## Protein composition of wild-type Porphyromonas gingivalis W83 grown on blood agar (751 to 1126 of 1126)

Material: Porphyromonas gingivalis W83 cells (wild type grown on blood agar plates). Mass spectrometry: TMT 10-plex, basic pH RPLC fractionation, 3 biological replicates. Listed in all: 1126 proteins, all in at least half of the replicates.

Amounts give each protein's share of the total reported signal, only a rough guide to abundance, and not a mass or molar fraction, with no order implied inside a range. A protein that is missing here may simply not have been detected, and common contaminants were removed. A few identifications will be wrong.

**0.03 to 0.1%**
- asd – Aspartate-semialdehyde dehydrogenase
- clpP – ATP-dependent Clp protease proteolytic subunit
- cls – Cardiolipin synthase
- dapB – Dihydrodipicolinate reductase
- dnaG – DNA primase
- dxr – 1-deoxy-D-xylulose 5-phosphate reductoisomerase
- ftsY – Signal recognition particle receptor FtsY
- fur – Ferric uptake transcriptional regulator
- leuS – Leucine--tRNA ligase
- lpxK – Tetraacyldisaccharide 4'-kinase
- luxS – S-ribosylhomocysteine lyase
- mnmE – tRNA modification GTPase MnmE
- murD – UDP-N-acetylmuramoylalanine--D-glutamate ligase
- nnrE – Multifunctional fusion protein
- nspC – Carboxynorspermidine decarboxylase
- pgaA – Antigen PgaA
- PG_0005 – Calcineurin-like phosphoesterase domain-containing protein
- PG_0016 – Sigma-54 dependent DNA-binding response regulator
- PG_0020 – Transcriptional regulator, MarR family
- PG_0025 – Fumarylacetoacetate hydrolase family protein
- PG_0027 – Type IX secretion system protein PorV domain-containing protein
- PG_0079 – Abortive infection protein, putative
- PG_0086 – ATP-dependent RNA helicase, DEAD/DEAH box family
- PG_0114 – NodB homology domain-containing protein
- PG_0128 – Conserved domain protein
- PG_0156 – Modification methylase, HemK family
- PG_0189 – Outer membrane protein beta-barrel domain-containing protein
- PG_0199 – TatD family protein
- PG_0259 – Fe-S cluster assembly protein SufD
- PG_0288 – Lipoprotein, putative
- PG_0414 – Organic solvent tolerance-like N-terminal domain-containing protein
- PG_0460 – ISPg1, transposase
- PG_0598 – YjgP/YjgQ family permease
- PG_0628 – ABC transporter, ATP-binding protein
- PG_0632 – Biopolymer transport protein ExbD, putative
- PG_0670 – Lipoprotein, putative
- PG_0756 – DUF2130 domain-containing protein
- PG_0759 – TPR domain protein
- PG_0768 – DUF2891 domain-containing protein
- PG_0783 – Hydrolase, putative
- PG_0838 – Integrase
- PG_0883 – DUF7033 domain-containing protein
- PG_0886 – 2-amino-4-hydroxy-6-hydroxymethyldihydropteridine pyrophosphokinase
- PG_0918 – Uncharacterized protein
- PG_0924 – 5'-nucleotidase, lipoprotein e(P4) family
- PG_0937 – DUF5020 domain-containing protein
- PG_0942 – ISPg5, transposase Orf1
- PG_0948 – AMP nucleosidase, putative
- PG_1000 – DNA alkylation repair enzyme
- PG_1003 – Uncharacterized protein
- PG_1063 – Transcriptional regulator, putative
- PG_1103 – ATPase, AAA family
- PG_1139 – Uncharacterized protein
- PG_1149 – Glycosyl transferase, group 1 family protein
- PG_1173 – YkgG family protein
- PG_1211 – Hexapeptide transferase family protein
- PG_1215 – Lipoprotein protein, putative
- PG_1270 – Amidinotransferase
- PG_1300 – 16S rRNA (Guanine(966)-N(2))-methyltransferase RsmD
- PG_1317 – Uncharacterized protein
- PG_1362 – THUMP domain-containing protein
- PG_1374 – Immunoreactive 47 kDa antigen PG97
- PG_1407 – Nitroimidazole resistance protein, putative
- PG_1427 – Thiol protease/hemagglutinin PrtT, putative
- PG_1431 – DNA-binding response regulator, LuxR family
- PG_1439 – Uncharacterized protein
- PG_1581 – Protein BatD
- PG_1623 – Membrane bound regulatory protein, putative
- PG_1682 – Glycosyl transferase, group 1 family protein
- PG_1690 – Sua5/YciO/YrdC/YwlC family protein
- PG_1693 – HesA/MoeB/ThiF family protein
- PG_1711 – Alpha-1,2-mannosidase family protein
- PG_1767 – Lipoprotein, putative
- PG_1783 – Glycosyl transferase, group 2 family protein
- PG_1835 – Lipoprotein, putative
- PG_1855 – Carboxyl-terminal protease
- PG_1983 – CRISPR-associated protein, TM1791 family
- PG_1998 – Polyprenyl synthetase
- PG_2031 – START-like domain-containing protein
- PG_2049 – Phage holin family protein
- PG_2069 – Oxidoreductase, short chain dehydrogenase/reductase family
- PG_2072 – DNA helicase
- PG_2089 – Transglutaminase-like domain-containing protein
- PG_2099 – ATP-dependent RNA helicase, DEAD/DEAH box family
- PG_2175 – Thioredoxin domain-containing protein
- PG_2202 – Putative pre-16S rRNA nuclease
- pheS – Phenylalanine--tRNA ligase alpha subunit
- porT – PorT protein
- queC – 7-cyano-7-deazaguanine synthase
- queE – 7-carboxy-7-deazaguanine synthase
- queF – NADPH-dependent 7-cyano-7-deazaguanine reductase
- rplT – Large ribosomal subunit protein bL20
- spo0J – SpoOJ protein
- surE – 5'-nucleotidase SurE
- tpr – Thiol protease
- trpS – Tryptophan--tRNA ligase
- upp – Uracil phosphoribosyltransferase
- uvrA-1 – UvrABC system protein A
- uvrA-2 – UvrABC system protein A
- xth – Exodeoxyribonuclease III
- ychF – Ribosome-binding ATPase YchF
- yitL – YitL protein

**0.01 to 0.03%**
- adk – Adenylate kinase
- ansA – L-asparaginase
- aroB – 3-dehydroquinate synthase
- batA – BatA protein
- bcp – Bacterioferritin comigratory protein
- bioA – Adenosylmethionine-8-amino-7-oxononanoate aminotransferase
- bioB – Biotin synthase
- bioD – ATP-dependent dethiobiotin synthetase BioD
- bioF-2 – 8-amino-7-oxononanoate synthase
- cmk – Cytidylate kinase
- coaBC – Phosphopantothenoylcysteine decarboxylase/phosphopantothenate--cysteine ligase
- cobB – NAD-dependent protein deacylase
- cobL – Precorrin-6Y C5,15-methyltransferase, decarboxylating
- cutC – PF03932 family protein CutC
- dacA – Diadenylate cyclase
- dacB – D-alanyl-D-alanine carboxypeptidase
- ddl – D-alanine--D-alanine ligase
- der – GTPase Der
- dnaB – Replicative DNA helicase
- dnaX – DNA polymerase III subunit gamma/tau
- efp1 – Elongation factor P 1
- engB – Probable GTP-binding protein EngB
- epsC – UDP-N-acetylglucosamine 2-epimerase
- epsD – UDP-N-acetyl-D-mannosaminuronic acid dehydrogenase
- era – GTPase Era
- feoB1 – Fe(2+) transport protein A/Fe(2+) transporter FeoB fusion protein
- feoB2 – Fe(2+) transporter FeoB homolog
- fimA – Major fimbrium subunit FimA type-4
- folA – Dihydrofolate reductase
- folB – 7,8-dihydroneopterin aldolase
- folP – Dihydropteroate synthase
- gltD – Glutamate synthase, small subunit
- hcp – Hydroxylamine reductase
- iorB – Indolepyruvate ferredoxin oxidoreductase, beta subunit
- ispH – 4-hydroxy-3-methylbut-2-enyl diphosphate reductase
- kamE – D-lysine 5,6-aminomutase, beta subunit
- lgt – Phosphatidylglycerol--prolipoprotein diacylglyceryl transferase
- lolD – Lipoprotein-releasing system ATP-binding protein LolD
- lysA – Diaminopimelate decarboxylase
- maf – dTTP/UTP pyrophosphatase
- manA – Mannose-6-phosphate isomerase, class I
- menD – 2-succinyl-5-enolpyruvyl-6-hydroxy-3-cyclohexene-1-carboxylate synthase
- menG – Demethylmenaquinone methyltransferase
- miaA1 – tRNA dimethylallyltransferase 1
- msrA – Multifunctional fusion protein
- murB – UDP-N-acetylenolpyruvoylglucosamine reductase
- murC – UDP-N-acetylmuramate--L-alanine ligase
- murF – UDP-N-acetylmuramoyl-tripeptide--D-alanyl-D-alanine ligase
- mutL – DNA mismatch repair protein MutL
- nadA – Quinolinate synthase
- nadB – L-aspartate oxidase
- nadC – Nicotinate-nucleotide pyrophosphorylase
- nqrB – Na(+)-translocating NADH-quinone reductase subunit B
- nth – Endonuclease III
- obg – GTPase Obg
- ogt – Methylated-DNA--protein-cysteine methyltransferase
- oxyR – Redox-sensitive transcriptional activator OxyR
- pdxB – Erythronate-4-phosphate dehydrogenase
- pdxH – Pyridoxine/pyridoxamine 5'-phosphate oxidase
- PG_0022 – Sulfate permease family protein
- PG_0030 – Cytidine deaminase
- PG_0032 – Beta-mannosidase, putative
- PG_0055 – Conserved domain protein
- PG_0059 – DUF2007 domain-containing protein
- PG_0078 – RloB-like protein
- PG_0087 – SIS domain protein
- PG_0116 – Delta-aminolevulinic acid dehydratase
- PG_0125 – DUF4924 domain-containing protein
- PG_0129 – Mannosyltransferase
- PG_0139 – Membrane-bound lytic murein transglycosylase D, putative
- PG_0143 – Hydrolase, carbon-nitrogen family
- PG_0144 – Agmatine deiminase
- PG_0146 – Tetratricopeptide repeat protein
- PG_0149 – Conserved domain protein
- PG_0171 – 5'-nucleotidase family protein
- PG_0202 – Uroporphyrinogen-III synthase HemD, putative
- PG_0213 – Precorrin-3 methylase/precorrin-8X methylmutase
- PG_0218 – Outer membrane protein beta-barrel domain-containing protein
- PG_0246 – DNA-binding protein
- PG_0264 – Glycosyl transferase, group 2 family protein
- PG_0275 – Thioredoxin family protein
- PG_0277 – ISPg2, transposase
- PG_0286 – DUF2795 domain-containing protein
- PG_0320 – DUF1573 domain-containing protein
- PG_0326 – Porin
- PG_0336 – Plasmid pRiA4b Orf3-like domain-containing protein
- PG_0344 – Purple acid phosphatase
- PG_0361 – Conserved domain protein
- PG_0400 – PSP1 C-terminal domain-containing protein
- PG_0435 – Capsular polysaccharide biosythesis protein, putative
- PG_0438 – GLPGLI family protein
- PG_0441 – Collagen-binding protein
- PG_0448 – Outer membrane protein
- PG_0466 – DUF3298 domain-containing protein
- PG_0484 – YbbR-like domain-containing protein
- PG_0495 – T9SS C-terminal target domain-containing protein
- PG_0511 – Spore maturation protein A/spore maturation protein B
- PG_0515 – Alanine dehydrogenase
- PG_0517 – PD-(D/E)XK endonuclease-like domain-containing protein
- PG_0544 – Type I restriction-modification system, M subunit, putative
- PG_0569 – LTD domain-containing protein
- PG_0602 – Type IX secretion system protein PorQ
- PG_0621 – Nucleotide modification associated domain-containing protein
- PG_0624 – SPOR domain-containing protein
- PG_0626 – Secretion system C-terminal sorting domain-containing protein
- PG_0633 – Energy transducer TonB
- PG_0646 – Iron compound ABC transporter, ATP-binding protein
- PG_0651 – HDIG domain protein
- PG_0652 – Stress-response A/B barrel domain-containing protein
- PG_0678 – Pyrazinamidase/nicotinamidase, putative
- PG_0685 – ABC transporter, ATP-binding protein
- PG_0691 – NifU-related protein
- PG_0710 – Peptidyl-prolyl cis-trans isomerase
- PG_0731 – PASTA domain-containing protein
- PG_0735 – Cysteine desulfurase
- PG_0801 – PolyA polymerase family protein
- PG_0849 – AbiEi antitoxin C-terminal domain-containing protein
- PG_0856 – AbiTii domain-containing protein
- PG_0858 – HipA N-terminal subdomain 1 domain-containing protein
- PG_0862 – Type IIS restriction endonuclease, putative
- PG_0866 – ADP-ribosylglycohydrolase
- PG_0877 – Uncharacterized protein
- PG_0882 – BioF2-like acetyltransferase domain-containing protein
- PG_0898 – PNPLA domain-containing protein
- PG_0903 – Pyruvoyl-dependent arginine decarboxylase AaxB
- PG_0947 – Type I restriction enzyme R protein N-terminal domain-containing protein
- PG_0955 – DUF4292 domain-containing protein
- PG_0956 – Peptidase, M23/M37 family, putative
- PG_0973 – Alpha-1,2-mannosidase family protein
- PG_0975 – PhoH family protein
- PG_1026 – DUF4276 domain-containing protein
- PG_1044 – Iron dependent repressor, putative
- PG_1048 – N-acetylmuramoyl-L-alanine amidase, family 3
- PG_1053 – Transcriptional regulator, putative
- PG_1064 – Dihydroorotate dehydrogenase, putative
- PG_1067 – HotDog ACOT-type domain-containing protein
- PG_1071 – Uncharacterized protein
- PG_1075 – Coenzyme A transferase, beta subunit
- PG_1095 – Uncharacterized RNA methyltransferase PG_1095
- PG_1097 – Alanine racemase
- PG_1100 – Uncharacterized protein
- PG_1101 – Sodium:solute symporter family protein
- PG_1108 – Co-chaperone DjlA N-terminal domain-containing protein
- PG_1140 – Glycosyl transferase, group 2 family protein
- PG_1141 – Glycosyl transferase, group 1 family protein
- PG_1143 – Sugar dehydrogenase, UDP-glucose/GDP-mannose dehydrogenase family
- PG_1156 – S4 domain protein
- PG_1205 – DNA-binding protein, histone-like family
- PG_1217 – RNA polymerase Rpb6
- PG_1219 – DUF3467 domain-containing protein
- PG_1225 – ABC transporter, ATP-binding protein
- PG_1240 – Transcriptional regulator, tetR family
- PG_1248 – DNA alkylation repair protein
- PG_1252 – Membrane protein, putative
- PG_1345 – Glycosyl transferase, group 1 family protein
- PG_1358 – Acetyltransferase, GNAT family
- PG_1367 – DUF4290 domain-containing protein
- PG_1389 – DNA-binding protein, histone-like family
- PG_1403 – Rhomboid family protein
- PG_1451 – SnoaL-like domain-containing protein
- PG_1458 – DUF1896 domain-containing protein
- PG_1471 – YdbS-like PH domain-containing protein
- PG_1499 – Uncharacterized protein
- PG_1528 – ATPase
- PG_1543 – Thioesterase family protein
- PG_1565 – 3-deoxy-D-manno-octulosonic-acid transferase, putative
- PG_1571 – Metallo-beta-lactamase superfamily protein
- PG_1573 – Transcriptional regulator, Crp family
- PG_1580 – DUF58 domain-containing protein
- PG_1602 – MmcQ-like protein
- PG_1603 – dITP/XTP pyrophosphatase
- PG_1611 – LTD domain-containing protein
- PG_1618 – DUF452 domain-containing protein
- PG_1634 – Lipocalin-like domain-containing protein
- PG_1703 – MazG family protein
- PG_1720 – Conserved domain protein
- PG_1760 – ABC transporter, ATP-binding protein
- PG_1779 – Macro domain-containing protein PG1779
- PG_1850 – DUF4835 domain-containing protein
- PG_1852 – Exonuclease
- PG_1864 – Leucine-rich protein
- PG_1875 – Hemolysin
- PG_1963 – Sua5/YciO/YrdC/YwlC family protein
- PG_1964 – Bacterial sugar transferase
- PG_1978 – Outer membrane protein beta-barrel domain-containing protein
- PG_1995 – NTP pyrophosphohydrolase MazG-like domain-containing protein
- PG_2000 – Signal peptidase I
- PG_2008 – TonB-dependent receptor, putative
- PG_2026 – Phosphoglycerate mutase family protein
- PG_2041 – Outer membrane protein beta-barrel domain-containing protein
- PG_2043 – GTP cyclohydrolase 1 type 2 homolog
- PG_2066 – Lipoprotein, putative
- PG_2070 – CDP-alcohol phosphatidyltransferase
- PG_2096 – Conserved domain protein
- PG_2101 – DUF3108 domain-containing protein
- PG_2159 – Protoporphyrinogen oxidase
- PG_2172 – T9SS C-terminal target domain-containing protein
- PG_2199 – ABC transporter, ATP-binding protein, putative
- PG_2221 – MiaB-like tRNA modifying enzyme
- PG_2227 – TPR domain protein
- polA – DNA polymerase I
- prfA – Peptide chain release factor 1
- prfC – Peptide chain release factor 3
- priA – Probable primosomal protein N'
- prtQ – Protease
- pyrD – Dihydroorotate dehydrogenase B (NAD(+)), catalytic subunit
- pyrE – Orotate phosphoribosyltransferase
- recN – DNA repair protein RecN
- recQ-2 – ATP-dependent DNA helicase RecQ
- rex – Redox-sensing transcriptional repressor Rex
- rfbC – dTDP-4-dehydrorhamnose 3,5-epimerase
- rlmH – Ribosomal RNA large subunit methyltransferase H
- rlmN – Probable dual-specificity RNA methyltransferase RlmN
- rpe – Ribulose-phosphate 3-epimerase
- rplR – Large ribosomal subunit protein uL18
- rpmA – Large ribosomal subunit protein bL27
- rpmC – Large ribosomal subunit protein uL29
- rpmD – Large ribosomal subunit protein uL30
- rpmG – Large ribosomal subunit protein bL33
- rpsF – Small ribosomal subunit protein bS6
- rpsK – Small ribosomal subunit protein uS11
- rsmH – Ribosomal RNA small subunit methyltransferase H
- rsmI – Ribosomal RNA small subunit methyltransferase I
- ruvA – Holliday junction branch migration complex subunit RuvA
- sda – L-serine dehydratase, iron-sulfur-dependent, single chain form
- tgt – Queuine tRNA-ribosyltransferase
- thiE – Thiamine-phosphate synthase
- thiF – ThiF protein
- thiG – Thiazole synthase
- thiH – ThiH protein
- thiL – Thiamine-monophosphate kinase
- topB-1 – DNA topoisomerase III
- trmB – tRNA (guanine-N(7)-)-methyltransferase
- ung – Uracil-DNA glycosylase
- uvrB – UvrABC system protein B
- xerD – Tyrosine recombinase XerC
- xpt – Xanthine phosphoribosyltransferase
- xseA – Exodeoxyribonuclease 7 large subunit
- ybeY – Endoribonuclease YbeY

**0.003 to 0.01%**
- aroQ – 3-dehydroquinate dehydratase
- coaX – Type III pantothenate kinase
- folC – Folylpolyglutamate synthase
- ftsE – Cell-division ATP-binding protein
- PG_0082 – Putative carbohydrate metabolism domain-containing protein
- PG_0323 – Cupin type-2 domain-containing protein
- PG_0557 – Uncharacterized protein
- PG_0627 – RNA-binding protein
- PG_0704 – Phosphoglycerate mutase family protein
- PG_0778 – Gcp-like domain-containing protein
- PG_0885 – Phospho-2-dehydro-3-deoxyheptonate aldolase/chorismate mutase
- PG_0894 – UPF0758 protein PG_0894
- PG_0908 – G/U mismatch-specific DNA glycosylase, putative
- PG_0932 – DNA polymerase III, delta prime subunit, putative
- PG_0949 – DNA polymerase III delta N-terminal domain-containing protein
- PG_1001 – ClbS/DfsB family four-helix bundle protein
- PG_1038 – DNA helicase
- PG_1133 – Uncharacterized protein
- PG_1249 – 1-acyl-sn-glycerol-3-phosphate acyltransferase
- PG_1304 – DUF3078 domain-containing protein
- PG_1388 – DUF3256 domain-containing protein
- PG_1402 – AP endonuclease domain protein
- PG_1730 – O-methyltransferase family protein
- PG_1777 – Fe-S protein maturation auxiliary factor PG_1777
- PG_1887 – Rhodanese-like domain protein
- PG_1967 – TPR domain protein
- PG_1969 – Secretion system C-terminal sorting domain-containing protein
- PG_2028 – Cys-tRNA(Pro)/Cys-tRNA(Cys) deacylase
- PG_2040 – DNA-binding protein, histone-like family
- recF – DNA replication and repair protein RecF
- rimM – Ribosome maturation factor RimM
- rnz – Ribonuclease Z
- selD – Selenide, water dikinase
- tdk – Thymidine kinase
- trmD – tRNA (guanine-N(1)-)-methyltransferase